## ATPase family AAA domain-containing protein 5 (Atad5) in Mus musculus

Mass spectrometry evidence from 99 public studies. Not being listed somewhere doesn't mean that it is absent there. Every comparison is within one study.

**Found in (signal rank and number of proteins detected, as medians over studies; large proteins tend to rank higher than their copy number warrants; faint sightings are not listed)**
* B cells; no. 840 of 7500 (1 study)
* spermatogonia; no. 1300 of 7300 (1 study)
* Th17 cells; no. 1300 of 6000 (1 study)
* lymph node T cells; no. 1500 of 7000 (1 study)
* activated CD4+ T cells; no. 1300 of 4800 (1 study)
* fibroblasts; no. 1300 of 4800 (1 study)
* head; no. 1500 of 5800 (1 study)
* spermatocytes; no. 1700 of 7000 (1 study)
* blood progenitor cells; no. 2000 of 8300 (1 study)
* embryo; no. 1700 of 5700 (1 study)
* Th2 cells; no. 2000 of 7200 (2 studies, 1200 to 2800)
* embryo head; no. 2500 of 7400 (1 study)
* cortical GFP-negative cells; no. 2200 of 4700 (1 study)
* left atrium; no. 2400 of 5500 (1 study)
* induced regulatory T cells; no. 2100 of 3800 (1 study)
* spleen; no. 3200 of 8300 (2 studies, 2400 to 3900)
* embryonic stem cells; no. 2600 of 5600 (14 studies, middle half 2300 to 3500)
* bone marrow inflammatory monocytes; no. 2900 of 6700 (1 study)
* pluripotent stem cells; no. 3100 of 7000 (1 study)
* Ba/F3 cells; no. 2800 of 5700 (1 study)
* E0771 cells; no. 2900 of 6000 (1 study)
* B16-F10 cells; no. 3300 of 7400 (1 study)
* gastruloids; no. 2700 of 5000 (1 study)
* MutuDC cells; no. 3100 of 6400 (1 study)
* right ventricle; no. 2800 of 5100 (1 study)
* right atrium; no. 2900 of 5500 (1 study)
* IMG microglial cells; no. 3500 of 8300 (1 study)
* MH22a cells; no. 3100 of 6300 (1 study)
* retinal progenitor cells; no. 2800 of 4700 (1 study)
* T cells; no. 3500 of 6800 (2 studies, 3400 to 3600)
* ML-1 cells; no. 3600 of 7000 (1 study)
* NIH-3T3 cells; no. 3200 of 5700 (1 study)
* cytotoxic T cells; no. 3500 of 6600 (5 studies, 3000 to 3900)
* bone marrow pro/pre-B cells; no. 2800 of 4200 (1 study)
* cortical neurons; no. 3100 of 4700 (1 study)
* thymus; no. 4200 of 8000 (1 study)
* round spermatids; no. 4000 of 7000 (1 study)
* left ventricle; no. 3400 of 4900 (1 study)
* J774A.1 cells; no. 3700 of 5900 (1 study)
* immortalized macrophages; no. 3400 of 4900 (1 study)
* CD8+ T cells; no. 4100 of 6800 (7 studies, 1900 to 5500)
* anterior presomitic mesoderm; no. 4300 of 7500 (1 study)
* CD4+ T cells; no. 4300 of 7100 (3 studies, 3600 to 4800)
* embryonic fibroblasts; no. 4600 of 7700 (3 studies, 3400 to 4900)
* γδT17 cells; no. 4100 of 6100 (1 study)
* posterior presomitic mesoderm; no. 4700 of 7400 (1 study)
* mast cells; no. 4500 of 6600 (1 study)
* somites; no. 4800 of 7500 (1 study)
* hepatoma cells; no. 5400 of 8600 (1 study)
* MIN6 cells; no. 5700 of 8300 (1 study)

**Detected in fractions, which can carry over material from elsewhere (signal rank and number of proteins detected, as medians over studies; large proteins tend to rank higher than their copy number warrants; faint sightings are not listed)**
* embryonic stem cells, nucleus; no. 450 of 3100 (1 study)
* embryonic stem cells, nuclear extract; no. 780 of 3200 (2 studies, 760 to 800)
* pluripotent stem cells, chromatin; no. 1100 of 5600 (1 study)
* embryonic stem cells, chromatin; no. 860 of 3500 (5 studies, 540 to 1400)
* embryonic stem cells, mitotic chromosomes; no. 810 of 3100 (1 study)
* primary hepatocytes, culture medium; no. 840 of 2900 (1 study)
* early differentiated embryonic stem cells, chromatin; no. 1200 of 4200 (1 study)

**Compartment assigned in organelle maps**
* nuclear chromatin; E14TG2a cells
* chromatin; E14TG2a cells

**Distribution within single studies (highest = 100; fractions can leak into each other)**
* fractions of neural stem cells: nucleus 100, whole 21, cytosol 17

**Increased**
* activated vs naive — primary B cells from mouse lymph nodes — quantified only in Activated control (n=3)
* LPS and IL-4 (24 h) vs naive — CD19+ B cells sorted from lymph nodes of adult C57BL/6 mice — quantified only in LPS + IL-4 (n=3)
* 4 weeks vs 1 week of age — brain of C57BL/6J mice — 1.6x (n=9)
* CRM12 C. rodentium-attached cells (6 dpi) vs uninfected — EpCAM+ colonic epithelial cells sorted from distal colon of C57BL/6 mice — 1.4x (n=3)
* CYLD-deficient vs wild-type, day 4 of reprogramming — mouse embryonic fibroblasts and early iPSC colonies during reprogramming with Yamanaka factors — 2.9x (n=3)
* 2iL to serum/LIF for 7 days vs 2iL — mouse E14Tg2a embryonic stem cells — 1.8x (n=3)
* LPS (6 h) vs untreated — immortalized mouse macrophages (wild type) — 4.2x (n=3)
* LPS (24 h) vs untreated — immortalized mouse macrophages (wild type) — 4.3x (n=3)
* wild-type Citrobacter rodentium infection vs uninfected — intestinal epithelial cells isolated from the colon of mice — 1.5x (n=2)
* ethanol vs untreated, in wild-type cells — mouse kidney medullary (KM) cells — quantified only in WT EtOH (n=3)
* 4 weeks vs 1 week of age — liver of C57BL/6J mice — 1.8x (n=10)
* fast food-mimicking diet vs low-fat diet, both at 22 °C for 24 weeks — liver of adult male mice — 1.7x (n=6)

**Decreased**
* Eif4a1 knockout vs wild type — splenic B cells from Cd23-cre mice activated for 24 h on CD40L-expressing feeder cells with IL-4 — 4.3x (n=3)
* TLR9 ligand added vs none, in Rock1 knockout B cells stimulated with anti-IgM and anti-CD40 — splenic CD23+ B cells from mice, purified and stimulated in vitro — 1.4x (n=4)
* quizartinib (24 h) vs untreated — mouse Ba/F3 cells expressing FLT3-ITD with the insertion in the tyrosine kinase domain — 1.8x (n=4)
* Compound 27 Elovl1 inhibitor (5 days) vs vehicle — cytoplasmic fraction of bone marrow cells from INR leukemic mice co-cultured with bone marrow endothelial cells — 1.6x (n=3)
* CD3/CD28 activation for 24 h vs non-stimulated, empty vector — primary CD4+ T cells from mice transduced with an empty vector — 1.5x (n=4)
* C. rodentium-attached vs non-attached cells, wild-type infection at 6 dpi — EpCAM+ colonic epithelial cells sorted from distal colon of C57BL/6 mice — 1.9x (n=3)
* C. rodentium-attached vs non-attached cells, CRM12 infection at 6 dpi — EpCAM+ colonic epithelial cells sorted from distal colon of C57BL/6 mice — 1.4x (n=3)
* Ctu1 knockout vs control, both with 50 nM rapamycin — mouse EPP2 pancreatic cancer cells with doxycycline-induced Cas9 — 1.8x (n=5)
* Elp3 knockout vs control, both with 50 nM rapamycin — mouse EPP2 pancreatic cancer cells with doxycycline-induced Cas9 — 1.8x (n=5)
* 50 nM rapamycin (40 h) vs DMSO in Ctu1 knockout cells — mouse EPP2 pancreatic cancer cells with doxycycline-induced Cas9 — 2x (n=5)
* 50 nM rapamycin (40 h) vs DMSO in Elp3 knockout cells — mouse EPP2 pancreatic cancer cells with doxycycline-induced Cas9 — 1.8x (n=5)
* ethanol vs untreated, in Bbs4 knockout cells — mouse kidney medullary (KM) cells — quantified only in Bbs4 KO untreated (n=3)
* IgE and IL-4 vs untreated — cultured primary mouse mast cells — 2x (n=4)
* IgE and IL-33 vs untreated — cultured primary mouse mast cells — 1.7x (n=4)
* IL-4 and IL-33 vs untreated — cultured primary mouse mast cells — 1.7x (n=4)
* IgE, IL-4 and IL-33 vs untreated — cultured primary mouse mast cells — 2.6x (n=4)
* low arginine vs normal arginine medium, both with GCN2iB — mouse MBEC4 brain microvascular endothelial cells — 1.6x (n=3)
* osmotic stress (sucrose 450 mosm/L, 24 h) vs control medium, both mock transfected — mouse embryonic fibroblast (MEF) cells — 1.9x (n=5)
* osmotic stress (sucrose 450 mosm/L, 24 h) vs control medium, both Bpgm knockdown — mouse embryonic fibroblast (MEF) cells — 3.2x (n=5)
* LPS vs untreated, in ROSA control knockout cells — RAW264.7-Dox-Cas9 mouse macrophage cells with Cas9 induced by doxycycline — 1.6x (n=3)
* zygotene vs leptotene spermatocytes — sorted male germ cells from mouse testis — 3.1x (n=3)
* 4 weeks vs 1 week of age — spleen of C57BL/6J mice — 2.2x (n=10)

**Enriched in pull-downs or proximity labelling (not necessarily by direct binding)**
* EdU pulse vs DMSO control, harvested immediately — streptavidin pull-downs of EdU-labelled DNA-bound proteins from murine polyomavirus-infected C57 mouse embryonic fibroblasts — quantified only in Pulse EdU (n=5)
* CBX1 reader-BASU pull-down vs nuclear BASU alone — streptavidin pull-downs of nuclear lysates from mouse embryonic stem cells expressing BASU-tagged constructs — 3.7x (n=4)
* CBX7 reader-BASU pull-down vs nuclear BASU alone — streptavidin pull-downs of nuclear lysates from mouse embryonic stem cells expressing BASU-tagged constructs — 3.5x (n=4)
* CBX7-TAF3 dual reader-BASU pull-down vs nuclear BASU alone — streptavidin pull-downs of nuclear lysates from mouse embryonic stem cells expressing BASU-tagged constructs — 2.3x (n=4)
* TAF3 reader-BASU pull-down vs nuclear BASU alone — streptavidin pull-downs of nuclear lysates from mouse embryonic stem cells expressing BASU-tagged constructs — 4.4x (n=4)
* MBD1 MBD reader-BASU pull-down vs nuclear BASU alone — streptavidin pull-downs of nuclear lysates from mouse embryonic stem cells expressing BASU-tagged constructs — 2x (n=4)
* flow-sorted mitotic chromosomes vs mitotic lysate pellet — mitotic lysate pellet of metaphase-arrested mouse E14Tg2a embryonic stem cells — 4.3x (n=3)
* H3K9me3-targeted ProtA-Turbo vs IgG-targeted control, in Suv39h wild-type cells — streptavidin pull-downs after antibody-targeted ProtA-Turbo biotinylation in mouse embryonic stem cells — 2.9x (n=2)
* BRD2 (anti-mAID) pull-down vs IgG control — anti-mAID pull-downs from nuclear extracts of mouse embryonic stem cells with endogenous BRD2-mAID-V5 — quantified only in BRD2 pull-down (n=3)
* POLE3-TurboID pull-down vs control — streptavidin pull-downs of biotinylated proteins from S-phase synchronized mouse NIH3T3 cells — 10x (n=2)

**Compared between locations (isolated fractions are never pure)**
* nuclear extract vs cytosolic fraction — fractions of E14 mouse embryonic stem cells — quantified only in Nuclear extract (n=2)
* RFP-positive vs reporter-negative cells — FACS-sorted cells from mouse embryonic stem cell-derived gastruloids — 1.5x lower (n=3)
* left atrium vs left ventricle — heart tissue of mice — 2.2x higher (n=3)
* nucleus vs whole cell input — mouse neural stem cells — 4.4x higher (n=4)
* nucleus vs cytosol — mouse neural stem cells — 5.6x higher (n=4)

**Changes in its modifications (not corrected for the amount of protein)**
* S1004 phosphorylation (Q4QY64): Ybx1 shRNA knockdown vs non-targeting shRNA — mouse Ba/F3 pro-B cells expressing JAK2 V617F — 1.6x higher (n=4)
* S1004 phosphorylation (Q4QY64): HBSS starvation (1 h) vs fed DMEM, in ULK1-re-expressing cells — ULK1/ULK2 double knockout mouse embryonic fibroblasts — 1.6x higher (n=5)
* S118 phosphorylation (Q4QY64): JAK2 V617F vs wild-type JAK2, both untreated — mouse Ba/F3 pro-B cells expressing JAK2 — quantified only in V617F untreated (n=4)
* S1194 phosphorylation (Q4QY64): EPO vs untreated, wild-type JAK2 — mouse Ba/F3 pro-B cells expressing JAK2 — quantified only in WT EPO (n=4)
* S1209 phosphorylation (Q4QY64): EPO vs untreated, wild-type JAK2 — mouse Ba/F3 pro-B cells expressing JAK2 — quantified only in WT untreated (n=4)
* S1271 phosphorylation (Q4QY64): Ybx1 shRNA knockdown vs non-targeting shRNA — mouse Ba/F3 pro-B cells expressing JAK2 V617F — quantified only in Ybx1 knockdown (n=4)
* S1592 phosphorylation (Q4QY64): ruxolitinib and EPO vs EPO alone, wild-type JAK2 — mouse Ba/F3 pro-B cells expressing JAK2 — 3x lower (n=4)
* S353 phosphorylation (Q4QY64): EPO vs untreated, wild-type JAK2 — mouse Ba/F3 pro-B cells expressing JAK2 — 1.9x lower (n=4)
* S44 phosphorylation (Q4QY64): HBSS starvation (1 h) vs fed DMEM, in ULK1-re-expressing cells — ULK1/ULK2 double knockout mouse embryonic fibroblasts — 1.9x lower (n=5)
* S44 phosphorylation (Q4QY64): etoposide (0.5 µM, 4 h) vs untreated — mouse embryonic stem cells grown in SILAC medium — 3.2x lower (n=2)
* S70 phosphorylation (Q4QY64): Ybx1 shRNA knockdown vs non-targeting shRNA — mouse Ba/F3 pro-B cells expressing JAK2 V617F — quantified only in Ybx1 knockdown (n=4)
* S727 phosphorylation (Q4QY64): EPO vs untreated, wild-type JAK2 — mouse Ba/F3 pro-B cells expressing JAK2 — 1.9x lower (n=4)
* S727 phosphorylation (Q4QY64): ruxolitinib and EPO vs EPO alone, wild-type JAK2 — mouse Ba/F3 pro-B cells expressing JAK2 — 1.8x higher (n=4)
* S727 phosphorylation (Q4QY64): Ybx1 shRNA knockdown vs non-targeting shRNA — mouse Ba/F3 pro-B cells expressing JAK2 V617F — 1.6x higher (n=4)
* S739 phosphorylation (Q4QY64): EPO vs untreated, wild-type JAK2 — mouse Ba/F3 pro-B cells expressing JAK2 — quantified only in WT untreated (n=4)
* S740 phosphorylation (Q4QY64): Ybx1 shRNA knockdown vs non-targeting shRNA — mouse Ba/F3 pro-B cells expressing JAK2 V617F — 1.9x higher (n=4)
* S804 phosphorylation (Q4QY64): MEK inhibitor vs DMSO — mouse Ba/F3 pro-B cells expressing JAK2 V617F — quantified only in DMSO (n=4)